## VMA21 (Vacuolar ATPase assembly integral membrane protein VMA21) in Gallus gallus [Q5ZLL0]

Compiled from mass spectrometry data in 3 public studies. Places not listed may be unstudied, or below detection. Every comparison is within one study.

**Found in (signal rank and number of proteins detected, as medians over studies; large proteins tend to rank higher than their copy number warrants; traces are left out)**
• liver  no. 2500 of 5300 (1 study)
• brain  no. 3100 of 6300 (1 study)

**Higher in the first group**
• day 15 vs day 1 of chondrogenic culture — chondrogenic micromass cultures from chicken embryonic limb bud chondroprogenitor cells — 2.5-fold (n=3)